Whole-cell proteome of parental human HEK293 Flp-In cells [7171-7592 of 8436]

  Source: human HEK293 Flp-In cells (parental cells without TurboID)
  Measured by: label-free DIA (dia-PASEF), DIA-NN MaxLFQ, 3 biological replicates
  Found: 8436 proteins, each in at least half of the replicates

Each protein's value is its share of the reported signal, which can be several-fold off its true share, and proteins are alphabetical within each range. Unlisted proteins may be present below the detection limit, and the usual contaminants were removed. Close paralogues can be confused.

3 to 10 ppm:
  ABHD17A
  ABHD4
  ABHD6
  ABITRAM
  ACOX3
  ADAM15
  ADAM22
  ADCY3
  ADCY9
  ADGRL1
  ADPRHL1
  AHDC1
  AKIRIN1
  ALMS1
  ANKH
  ANKRD11
  ANKRD13C
  ANKRD44
  ANKRD49
  ANKS3
  AP3B2
  AP5S1
  AP5Z1
  ARID5B
  ARL5A
  ARV1
  ASIC1
  ASXL2
  ATF6B
  ATP11A
  ATP13A2
  ATXN1
  AUNIP
  B4GALT7
  BACH2
  BBS1
  BCL11B
  BLZF1
  BRD9
  BTBD10
  C18orf21
  C1GALT1C1
  C1orf226
  C1orf43
  C2CD3
  C6orf89
  CACNA2D2
  CBFA2T2
  CBX6
  CCDC102A
  CCDC14
  CCDC34
  CCHCR1
  CCM2
  CCN1
  CCT6B
  CDCA4
  CDK10
  CDK17
  CDPF1
  CDR2L
  CECR2
  CENPX
  CEP152
  CEP57L1
  CERCAM
  CHCHD7
  CHFR
  CHPF2
  CLEC16A
  CLSTN3
  CLUAP1
  CNNM1
  CNTNAP1
  CNTROB
  COBL
  COL18A1
  COL4A1
  CORO2B
  COX14
  CPEB4
  CREB5
  CRIP2
  CSGALNACT2
  CSNK1G2
  CSTPP1
  CYBRD1
  CYP2S1
  CYREN
  CYTH1
  DCAF12
  DEF8
  DGAT1
  DGKZ
  DIPK1A
  DLX6
  DMWD
  DNAJB2
  DNAJC14
  DNAJC25
  DOLK
  DSC2
  DSTYK
  DUS4L
  DYNLT2B
  DZIP3
  E2F5
  EFNA5
  ELK1
  ELL3
  EME1
  EPC1
  EPG5
  EPHX4
  ETV6
  EVL
  FAM114A1
  FAM135A
  FAM193A
  FAM234A
  FAM89A
  FBLIM1
  FBXL14
  FBXO46
  FERMT1
  FHIP2B
  FKBP1B
  FNDC3B
  FOXG1
  FOXP2
  FRAS1
  FRMPD4
  FRS2
  GABPB2
  GCH1
  GCNT1
  GLI3
  GON4L
  GORASP1
  GPANK1
  GPBP1L1
  GPSM2
  GRB14
  GRIP1
  GSDME
  GSTM2
  HEXIM2
  HMGXB4
  HOXD13
  HPS4
  ICA1L
  IFIH1
  IFNGR1
  IFT20
  IPMK
  ITGA8
  ITPKA
  ITPKB
  JARID2
  JOSD2
  KANSL1
  KAT14
  KAT2A
  KAZN
  KCTD10
  KDELR1
  KIAA0753
  KIF13A
  KLF3
  KLHDC3
  KLHL13
  KLHL25
  KLHL8
  LAMA4
  LMO4
  LPIN1
  LRIF1
  LRIG2
  LRR1
  LRRC8D
  LYSMD3
  MACIR
  MAD2L1BP
  MAML1
  MAN2B2
  MANEAL
  MANSC1
  MAP3K5
  MAP9
  MAPK11
  MARVELD2
  MBD4
  MBTPS1
  MBTPS2
  MCPH1
  MED13L
  MED19
  MED26
  MED31
  MEIS1
  MELTF
  METTL6
  MEX3D
  MIB2
  MIGA1
  MLH3
  MLLT10
  MLXIP
  MON1B
  MORC4
  MPV17
  MSANTD4
  MTBP
  MTIF3
  MTSS2
  MXI1
  MYD88
  N4BP2L2
  NAA38
  NAXD
  NBEAL2
  NDRG4
  NECTIN1
  NEIL3
  NET1
  NEU3
  NFIX
  NPAT
  NR3C2
  NSUN3
  NTAQ1
  NXT2
  OGFRL1
  ORC1
  OSBPL10
  OTUB2
  PAIP2B
  PAM
  PANK1
  PAQR3
  PBLD
  PCBP4
  PDE1B
  PDE9A
  PELI2
  PER1
  PEX10
  PIAS3
  PIGM
  PIGW
  PIGX
  PIP5K1C
  PLAT
  PLCB4
  PLCH1
  PLD6
  PLEKHA2
  PLEKHA6
  POM121C
  POMT1
  PRAME
  PRELID1
  PRNP
  PRPF40B
  PRR11
  PRR5
  PSEN1
  PSEN2
  PTP4A1
  PWWP3A
  PXDN
  PXYLP1
  PYGO2
  QPCT
  QSOX1
  RAB11FIP5
  RAD17
  RADX
  RAI2
  RASA3
  RASAL1
  RBFA
  RBM18
  RBM4B
  REXO5
  RFX7
  RFXAP
  RHOBTB3
  RIC1
  RNASEL
  RND3
  RNF115
  RNF141
  RNF146
  RPGRIP1L
  RPS6KA4
  RRAS
  RSPRY1
  RTEL1
  RUNX3
  SAMD11
  SAMD4A
  SCAND1
  SDK1
  SENP5
  SEPTIN5
  SERAC1
  SERGEF
  SETD5
  SFMBT1
  SGPP2
  SH2B1
  SH3BP1
  SH3BP2
  SLC12A7
  SLC16A2
  SLC22A5
  SLC25A29
  SLC30A6
  SLC35B1
  SLC39A11
  SLC6A6
  SLF2
  SLFN5
  SNX14
  SNX33
  SORBS2
  SP3
  SPA17
  SPATA20
  SPIRE1
  SPPL2A
  SPPL2B
  SPRTN
  SPTB
  SPTY2D1
  SREBF2
  SREK1IP1
  SRF
  SSBP2
  ST3GAL4
  STIL
  STOML1
  STON2
  SUCO
  SUMF1
  TAF1A
  TAF1B
  TAF1C
  TATDN3
  TBC1D12
  TBC1D20
  TCEA2
  TERF1
  TFPT
  TGFB1
  TGM2
  TGOLN2
  TIMM17A
  TLE4
  TMCC3
  TMEM131
  TMEM222
  TMEM59
  TMUB2
  TNK2
  TNRC18
  TOPORS
  TRAF4
  TRIM3
  TRMT44
  TRPM4
  TSPAN14
  TSPAN15
  TSTD2
  TTC8
  TUBG2
  TUSC2
  TUT1
  TXLNB
  TYRO3
  UBE2Q2
  UBTD2
  UGCG
  USP20
  USP4
  USP40
  USP46
  VEZF1
  VPS13B
  VPS54
  WASHC2A
  WHAMM
  WHR1
  WIPF1
  WWC2
  YAE1
  ZBTB12
  ZBTB43
  ZBTB5
  ZBTB9
  ZC2HC1A
  ZC3H10
  ZDHHC17
  ZDHHC21
  ZDHHC5
  ZEB2
  ZFHX3
  ZFYVE9
  ZNF234
  ZNF286A
  ZNF316
  ZNF335
  ZNF45
  ZNF48
  ZNF511
  ZNF521
  ZNF608
  ZNF618
  ZNF625
  ZNF746
  ZNF800